Kcnab2, Voltage-gated potassium channel subunit beta-2, Rattus norvegicus

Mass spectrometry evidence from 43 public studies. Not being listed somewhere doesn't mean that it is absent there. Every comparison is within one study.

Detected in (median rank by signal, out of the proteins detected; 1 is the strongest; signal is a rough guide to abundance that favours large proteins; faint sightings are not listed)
* spinal dorsal horn [no. 300 of 1700 (1 study)]
* neocortex [no. 450 of 3300 (1 study)]
* hippocampus [no. 540 of 4400 (9 studies, middle half 450 to 660)]
* frontal cortex [no. 620 of 5800 (2 studies, 210 to 1000)]
* spinal cord [no. 720 of 5500 (4 studies, 310 to 1900)]
* visual cortex [no. 480 of 1900 (1 study)]
* thymus [no. 720 of 3800 (1 study)]
* brain [no. 710 of 3000 (8 studies, middle half 600 to 770)]
* trigeminal ganglion [no. 920 of 4800 (1 study)]
* nucleus accumbens [no. 1000 of 5900 (2 studies, 670 to 1400)]
* lateral septum [no. 840 of 3800 (1 study)]
* biotube graft [no. 620 of 1600 (1 study)]
* NR8383 cells [no. 1500 of 6000 (1 study)]
* cerebellar white matter [no. 1400 of 4900 (1 study)]
* medial amygdala [no. 1400 of 4500 (1 study)]
* cerebellum molecular layer [no. 1700 of 5100 (1 study)]
* medial prefrontal cortex [no. 1700 of 4500 (1 study)]
* PC12 cells [no. 1400 of 2900 (2 studies, 1100 to 1700)]
* spleen [no. 1600 of 2600 (1 study)]
* neurointermediate lobe of pituitary [no. 2800 of 7400 (2 studies, 2400 to 3200)]
* INS-1E cells [no. 5500 of 10000 (1 study)]

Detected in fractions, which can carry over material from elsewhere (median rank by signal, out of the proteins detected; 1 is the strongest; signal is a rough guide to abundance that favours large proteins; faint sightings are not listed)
* brain, synaptic vesicles [no. 330 of 3200 (1 study)]
* hippocampus, synaptoneurosomes [no. 500 of 3800 (1 study)]
* frontal cortex, synaptosomes [no. 710 of 6700 (1 study)]
* prefrontal cortex, synaptosomes [no. 470 of 1800 (1 study)]
* striatum, membranes [no. 590 of 2400 (1 study)]

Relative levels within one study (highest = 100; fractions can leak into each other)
* brain 100, spleen 14, lung 3, testis 2

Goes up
* ATG5 knockout vs wild type [rat PC12 cells (total cell lysate)]: 5.3x (n=3)

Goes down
* NHE6 knockout vs wild type [hippocampus of 8.5-month-old male rats]: 1.5x (n=7)

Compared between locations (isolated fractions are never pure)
* brain vs liver [Rattus norvegicus]: quantified only in brain (n=3)
* defect callus with scaffold vs contralateral bone, diabetic rats, 21 days [femoral bone tissue of rats]: 1.3x lower (n=4)